4'-phosphopantetheine phosphatase (Dmel\CG5828) in Drosophila melanogaster [Q9VMU2]

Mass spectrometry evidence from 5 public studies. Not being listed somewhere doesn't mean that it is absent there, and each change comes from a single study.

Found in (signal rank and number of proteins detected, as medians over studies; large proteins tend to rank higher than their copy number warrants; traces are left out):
* midgut: #1500 of 2400 (1 study)
* testis: #2900 of 5700 (1 study)
* larva: #3100 of 5100 (2 studies, 2800 to 3500)
* prepupa: #4000 of 6900 (1 study)

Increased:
* POLγ exonuclease-deficient mtDNA mutator vs tamas wild-type control, in fat body of third instar Drosophila melanogaster larvae: 1.8× (n=4)
* P. entomophila infection (16 h) vs uninfected, in dissected guts of adult male Drosophila melanogaster: 1.6× (n=5)
* P. entomophila infection (16 h) vs uninfected, in dissected guts of adult female Drosophila melanogaster: 1.7× (n=5)
* 0 h RPF vs -4 h RPF, in midguts of w1118 Drosophila melanogaster animals: 1.5× (n=4)